Title: Sorcin (SORCN) in Salmo salar [B9EMB8]

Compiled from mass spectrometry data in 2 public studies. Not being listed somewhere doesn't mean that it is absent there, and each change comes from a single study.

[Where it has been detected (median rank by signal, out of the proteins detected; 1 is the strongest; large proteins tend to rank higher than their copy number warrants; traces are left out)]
skin mucus  rank 490 of 860 (1 study)
cerebellum  rank 1900 of 9300 (1 study)
medulla oblongata  rank 2300 of 9100 (1 study)
telencephalon  rank 2700 of 9700 (1 study)
optic tectum  rank 2900 of 9400 (1 study)
pituitary gland  rank 3400 of 9400 (1 study)